## Equus caballus MYL2 (myosin, light chain 2, regulatory, cardiac, slow) [ENSECAP00000006215]

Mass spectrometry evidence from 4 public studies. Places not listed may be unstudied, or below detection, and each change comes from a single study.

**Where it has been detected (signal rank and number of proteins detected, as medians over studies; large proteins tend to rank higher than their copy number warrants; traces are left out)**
* right ventricle | rank 72 of 4600 (1 study)
* left ventricle | rank 66 of 3600 (2 studies, 57 to 76)
* right atrium | rank 1200 of 3900 (2 studies, 980 to 1400)
* left atrium | rank 1100 of 3100 (3 studies, 140 to 1800)
* deep digital flexor tendon | rank 2700 of 3900 (1 study)